Title: TG 56:2

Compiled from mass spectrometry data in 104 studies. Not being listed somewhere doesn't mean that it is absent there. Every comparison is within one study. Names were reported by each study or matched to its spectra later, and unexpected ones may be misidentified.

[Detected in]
* blood plasma (Homo sapiens); 15 studies
* liver (Mus musculus); 10 studies
* blood serum (Homo sapiens); 8 studies
* blood plasma (Mus musculus); 6 studies
* feces (Homo sapiens); 4 studies
* blood plasma (Rattus norvegicus); 4 studies
* subcutaneous adipose tissue (Homo sapiens); 3 studies
* heart (Mus musculus); 3 studies
* sciatic nerve (Mus musculus); 3 studies
* breast cancer cell lines (Homo sapiens); 2 studies
* kidney cancer cell lines (Homo sapiens); 2 studies
* liver cancer cell lines (Homo sapiens); 2 studies
* prostate cancer cell lines (Homo sapiens); 2 studies
* stomach cancer cell lines (Homo sapiens); 2 studies
* thyroid cancer cells (Homo sapiens); 2 studies
* urinary tract cancer cells (Homo sapiens); 2 studies
* visceral adipose tissue (Homo sapiens); 2 studies
* Huh-7 Lok cells (Homo sapiens); 2 studies
* liver (Homo sapiens); 2 studies
* cecal contents (Mus musculus); 2 studies
* peritoneal macrophages (Mus musculus); 2 studies
* bone marrow-derived macrophages (Mus musculus); 2 studies
* skeletal muscle (Mus musculus); 2 studies
* cerebral cortex (Mus musculus); 2 studies
* blood serum (Mus musculus); 2 studies
* liver (Rattus norvegicus); 2 studies
* feces (microbial community with Homo sapiens); 2 studies
* eggs (Aedes albopictus); 1 study
* blood plasma (Bos taurus); 1 study
* follicular fluid (Bos taurus); 1 study
* duodenum (Canis lupus familiaris); 1 study
* ileum (Canis lupus familiaris); 1 study
* head (Drosophila melanogaster); 1 study
* autonomic ganglia cancer cell lines (Homo sapiens); 1 study
* biliary tract cancer cell lines (Homo sapiens); 1 study
* bone cancer cell lines (Homo sapiens); 1 study
* central nervous system cancer cell lines (Homo sapiens); 1 study
* endometrium cancer cell lines (Homo sapiens); 1 study
* haematopoietic and lymphoid cancer cell lines (Homo sapiens); 1 study
* large intestine cancer cell lines (Homo sapiens); 1 study
* lung cancer cell lines (Homo sapiens); 1 study
* esophagus cancer cell lines (Homo sapiens); 1 study
* ovary cancer cell lines (Homo sapiens); 1 study
* pancreas cancer cell lines (Homo sapiens); 1 study
* pleura cancer cell lines (Homo sapiens); 1 study
* salivary gland cancer cell lines (Homo sapiens); 1 study
* skin cancer cell lines (Homo sapiens); 1 study
* soft tissue cancer cell lines (Homo sapiens); 1 study
* upper aerodigestive tract cancer cell lines (Homo sapiens); 1 study
* MDA-MB-468 cells (Homo sapiens); 1 study
* adipocytes (Homo sapiens); 1 study
* urine (Homo sapiens); 1 study
* dried blood spots (Homo sapiens); 1 study
* Huh7 cells (Homo sapiens); 1 study
* GSC 8-11 cells (Homo sapiens); 1 study
* pancreatic cyst fluid (Homo sapiens); 1 study
* skeletal muscle (Homo sapiens); 1 study
* muscle (Homo sapiens); 1 study
* cerebrospinal fluid (Homo sapiens); 1 study
* AML cell lines (Homo sapiens); 1 study
* B-cell ALL cell lines (Homo sapiens); 1 study
* B-cell lymphoma cell lines (Homo sapiens); 1 study
* CML cell lines (Homo sapiens); 1 study
* Ewing sarcoma cell lines (Homo sapiens); 1 study
* T-cell ALL cell lines (Homo sapiens); 1 study
* T-cell lymphoma cell lines (Homo sapiens); 1 study
* bile duct cancer cell lines (Homo sapiens); 1 study
* chondrosarcoma cell lines (Homo sapiens); 1 study
* colorectal cancer cell lines (Homo sapiens); 1 study
* endometrial cancer cell lines (Homo sapiens); 1 study
* esophageal cancer cell lines (Homo sapiens); 1 study
* giant cell tumor cells (Homo sapiens); 1 study
* glioma cells (Homo sapiens); 1 study
* other leukemia cell lines (Homo sapiens); 1 study
* NSCLC cell lines (Homo sapiens); 1 study
* small cell lung cancer cells (Homo sapiens); 1 study
* Burkitt lymphoma cell lines (Homo sapiens); 1 study
* diffuse large B-cell lymphoma cell lines (Homo sapiens); 1 study
* Hodgkin lymphoma cell lines (Homo sapiens); 1 study
* medulloblastoma cell lines (Homo sapiens); 1 study
* melanoma cell lines (Homo sapiens); 1 study
* mesothelioma cell lines (Homo sapiens); 1 study
* multiple myeloma cells (Homo sapiens); 1 study
* neuroblastoma cell lines (Homo sapiens); 1 study
* osteosarcoma cell lines (Homo sapiens); 1 study
* ovarian cancer cell lines (Homo sapiens); 1 study
* pancreatic cancer cell lines (Homo sapiens); 1 study
* soft tissue sarcoma cells (Homo sapiens); 1 study
* upper aerodigestive cancer cells (Homo sapiens); 1 study
* K562 cells (Homo sapiens); 1 study
* BT-549 cells (Homo sapiens); 1 study
* CD4+ T cells (Homo sapiens); 1 study
* breast milk (Homo sapiens); 1 study
* prostate (Homo sapiens); 1 study
* 22Rv1 cells (Homo sapiens); 1 study
* BE(2) cells (Homo sapiens); 1 study
* CHLA-122 cells (Homo sapiens); 1 study
* CHLA-15 cells (Homo sapiens); 1 study
* hepatocytes (Homo sapiens); 1 study
* HCT116 cells (Homo sapiens); 1 study
* brain organoids (Homo sapiens); 1 study
* intestinal lumen (Homo sapiens); 1 study
* stool (Homo sapiens); 1 study
* HEK293T cells (Homo sapiens); 1 study
* thyroid (Homo sapiens); 1 study
* frontal cortex (Homo sapiens); 1 study
* Hep3B cells (Homo sapiens); 1 study
* A549 cells (Homo sapiens); 1 study
* juvenile whole animal (Metacarcinus magister); 1 study
* proximal small intestine (Mus musculus); 1 study
* distal small intestine (Mus musculus); 1 study
* dorsal root ganglion (Mus musculus); 1 study
* epididymal adipose tissue (Mus musculus); 1 study
* cecum (Mus musculus); 1 study
* cecum (Mus musculus with Bacteroides thetaiotaomicron); 1 study
* kidney (Mus musculus); 1 study
* lung airways (Mus musculus); 1 study
* blood serum (Mus musculus with Toxoplasma gondii); 1 study
* inguinal adipose tissue (Mus musculus); 1 study
* perigonadal adipose tissue (Mus musculus); 1 study
* MC38 tumor (Mus musculus); 1 study
* visceral adipose tissue (Mus musculus); 1 study
* feces (Mus musculus); 1 study
* CD4+ T cells (Mus musculus); 1 study
* portal vein plasma (Mus musculus); 1 study
* supraspinatus muscle (Rattus norvegicus); 1 study
* colon (Rattus norvegicus); 1 study
* intestinal neoplasm (Rattus norvegicus); 1 study
* blood serum (Rattus norvegicus); 1 study
* gastrocnemius muscle (Rattus norvegicus); 1 study
* heart (Rattus norvegicus); 1 study
* kidney (Rattus norvegicus); 1 study
* lung (Rattus norvegicus); 1 study
* fruit (Solanum lycopersicum); 1 study

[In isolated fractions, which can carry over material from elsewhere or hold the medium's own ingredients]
* culture medium (Homo sapiens); 2 studies
* frontal cortex, extracellular vesicles (Homo sapiens); 1 study
* culture medium (Mus musculus); 1 study
* blood plasma, lipoprotein fractions (Mus musculus); 1 study

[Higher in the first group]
* blood plasma of male C57BL/6 mice | diet reversal to 10% fat vs continued high-fat diet, both with streptozotocin, at 24 weeks | 2.3× (n=9)
* blood plasma of healthy adults in a meal-challenge crossover study | 2 h after GLA-rich meal vs fasting baseline | 6.2× (n=22)
* blood plasma of healthy adults in a meal-challenge crossover study | 2 h after control fat meal vs fasting baseline | 4.8× (n=20)
* blood plasma of healthy adult volunteers | 2 h vs 0 h after a control-fat meal | 5.5× (n=20)
* blood plasma of healthy adult volunteers | 4 h vs 0 h after a control-fat meal | 3.7× (n=20)
* blood plasma of healthy adult volunteers | 2 h vs 0 h after a gamma-linolenic acid (borage oil) meal | 6.8× (n=22)
* blood plasma of healthy adult volunteers | 4 h vs 0 h after a gamma-linolenic acid (borage oil) meal | 5.5× (n=22)
* blood plasma of healthy adults | 2 h after control fat meal vs before the meal | 4.4× (n=20)
* blood plasma of healthy adults | 4 h after control fat meal vs before the meal | 3.1× (n=20)
* blood plasma of healthy adults | 2 h after GLA-rich borage oil meal vs before the meal | 5.2× (n=22)
* blood plasma of healthy adults | 4 h after GLA-rich borage oil meal vs before the meal | 3.8× (n=22)
* blood plasma of healthy adults | 2 h vs 0 h after control fat meal | 4.9× (n=20)
* blood plasma of healthy adults | 4 h vs 0 h after control fat meal | 3.6× (n=20)
* blood plasma of healthy adults | 2 h vs 0 h after gamma-linolenic acid fat meal | 7.3× (n=22)
* blood plasma of healthy adults | 4 h vs 0 h after gamma-linolenic acid fat meal | 5.1× (n=22)
* blood plasma of healthy adults | 2 h vs 0 h after a control fat meal | 5× (n=20)
* blood plasma of healthy adults | 4 h vs 0 h after a control fat meal | 3.7× (n=20)
* blood plasma of healthy adults | 2 h vs 0 h after a gamma-linolenic acid-rich fat meal | 6.9× (n=22)
* blood plasma of healthy adults | 4 h vs 0 h after a gamma-linolenic acid-rich fat meal | 4.7× (n=22)
* blood plasma of healthy adult volunteers | 2 h after GLA fat meal vs baseline | 6.3× (n=22)
* blood plasma of healthy adult volunteers | 4 h after GLA fat meal vs baseline | 4.5× (n=22)
* blood plasma of healthy adult volunteers | 2 h after control fat meal vs baseline | 4.1× (n=20)
* blood plasma of healthy adult volunteers | 4 h after control fat meal vs baseline | 3× (n=20)
* blood plasma of healthy adult humans | 2 h vs 0 h after control fat meal | 5.5× (n=20)
* blood plasma of healthy adult humans | 4 h vs 0 h after control fat meal | 3.6× (n=20)
* blood plasma of healthy adult humans | 2 h vs 0 h after gamma-linolenic acid fat meal | 7.6× (n=22)
* blood plasma of healthy adult humans | 4 h vs 0 h after gamma-linolenic acid fat meal | 5.9× (n=22)
* blood plasma of healthy adults | 2 h after control fat meal vs before the meal | 6.2× (n=20)
* blood plasma of healthy adults | 4 h after control fat meal vs before the meal | 4.4× (n=20)
* blood plasma of healthy adults | 2 h after GLA-rich borage oil meal vs before the meal | 10× (n=22)
* blood plasma of healthy adults | 4 h after GLA-rich borage oil meal vs before the meal | 6.6× (n=22)
* blood plasma of healthy adults | 4 h after gamma-linolenic acid (borage oil) meal vs before the meal | 4.1× (n=22)
* blood plasma of rats fed a low-fat control diet | after meal vs before meal, control low-fat diet | 2.5× (n=10)
* blood plasma of rats fed a high-fat diet | after meal vs before meal, high-fat diet | 2.1× (n=10)
* blood plasma of rats fed a high-fat diet vs blood plasma of rats fed a low-fat control diet | high-fat diet vs low-fat control diet, before meal | 2.3× (n=10)
* blood plasma of rats fed a high-fat diet vs blood plasma of rats fed a low-fat control diet | high-fat diet vs low-fat control diet, after meal | 1.6× (n=10)
* serum from older men | diabetes vs non-diabetic controls | 2.6× (n=5)
* human iPSC-derived brain organoids | PTEN and TP53 knockout vs wild type, both 1 month old | 4.4× (n=5)
* human iPSC-derived brain organoids | PTEN, TP53, CDKN2A and CDKN2B knockout vs wild type, both 1 month old | 3.5× (n=5)
* human iPSC-derived brain organoids | PTEN and TP53 knockout vs wild type, both 4 months old | 3.5× (n=5)
* human iPSC-derived brain organoids | PTEN, TP53, CDKN2A and CDKN2B knockout vs wild type, both 4 months old | 2× (n=5)
* culture medium (glucose-free DMEM with 10 mM fructose and 10% dialyzed FBS) conditioned by primary hepatocytes from C57BL/6 mice vs fresh culture medium (glucose-free DMEM with 10 mM fructose and 10% dialyzed FBS) with no cells | hepatocyte-conditioned medium vs fresh medium | 15× (n=3)
* dorsal root ganglia of male C57BL/6 mice | high-fat diet vs control diet, at 16 weeks | 2.5× (n=10)
* dorsal root ganglia of male C57BL/6 mice | high-fat diet vs control diet, at 24 weeks | 2.2× (n=10)
* dried blood spots from older men | diabetes vs non-diabetic controls | 3.3× (n=5)
* human HCT 116 colon carcinoma cells | outer layer of 3D spheroid vs 2D monolayer | 5.4× (n=4)
* human Hep3B cells expressing wild-type PNPLA3 | oleic acid (24 h) vs basal medium, in wild-type PNPLA3 cells | 1.9× (n=12)
* human Hep3B cells expressing PNPLA3(I148M) | oleic acid (24 h) vs basal medium, in PNPLA3(I148M) cells | 1.9× (n=12)
* cultured primary human hepatocytes | fatty acid-enriched medium vs untreated | 5.1× (n=4)
* human K562 cells | 1000 nM methotrexate (24 h) vs vehicle | 2.8× (n=10)
* liver of female humanized PPARa mice | PFOA vs vehicle | 2.7× (n=6)
* liver of male humanized PPARa mice | PFOA vs vehicle | 2.1× (n=5)
* liver of adult male C57BL/6JRcc mice | high-fat diet vs control diet after lactation, control diet from mother and during lactation | 3.2× (n=3)
* liver of adult male C57BL/6 mice | high-fat diet for offspring vs control diet, mothers on control diet | 2.3× (n=5)
* liver of adult male C57BL/6 mice | maternal high-fat diet vs maternal control diet, offspring on control diet | 4.2× (n=5)
* liver of adult male C57BL/6 mice | high-fat diet for mother and offspring vs control diet for both | 9.4× (n=4)
* prostate tissue from prostate cancer patients | prostate cancer vs adjacent benign tissue | 2× (n=48)
* sciatic nerve of mice | db/db diabetic vs db/m control | 1.6× (n=10)
* left supraspinatus muscle of rats | 60 days after rotator cuff tear vs before tear | 12× (n=5)

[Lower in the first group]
* blood plasma of male C57BL/6 mice | high-fat diet vs control diet, at 16 weeks | 3.8× (n=10)
* blood plasma of male C57BL/6 mice | high-fat diet vs control diet, at 24 weeks | 1.9× (n=8)
* blood plasma of Ldlr-/- mice fed a high-fat diet enriched in trans unsaturated fatty acids | myriocin vs no myriocin, both on trans-unsaturated high-fat diet | 3.2× (n=10)
* serum of adult male and female Sprague-Dawley rats | repeated closed-head impacts vs sham, 4 h after | 2.3× (n=11)
* serum of adult mice | fasted vs fed in TgL mice after tamoxifen | 4.3× (n=4)
* human BT-549 breast cancer cells | eleostearic acid (25 µM, 8 h) vs vehicle, both with non-targeting siRNA | 1.5× (n=3)
* human BT-549 breast cancer cells | eleostearic acid (25 µM, 8 h) vs vehicle, both with ACSL1 siRNA | 1.6× (n=3)
* dorsal root ganglia of male C57BL/6 mice | diet reversal to 10% fat vs continued high-fat diet, at 24 weeks | 2.4× (n=10)
* dorsal root ganglia of male C57BL/6 mice | diet reversal to 10% fat vs continued high-fat diet, both with streptozotocin, at 24 weeks | 2.2× (n=10)
* stool of healthy adult volunteers | exclusive enteral nutrition diet vs omnivore diet | 2× (n=10)
* liver of Ldlr-/- mice | myriocin vs no myriocin, both on trans-fatty-acid high-fat diet | 1.8× (n=10)

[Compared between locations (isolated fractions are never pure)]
* Mus musculus | bone marrow-derived macrophages vs resident peritoneal macrophages | 2.3× lower (n=6)
* Homo sapiens | liver vs pancreas cancer cell lines | 1.7× higher (n=25)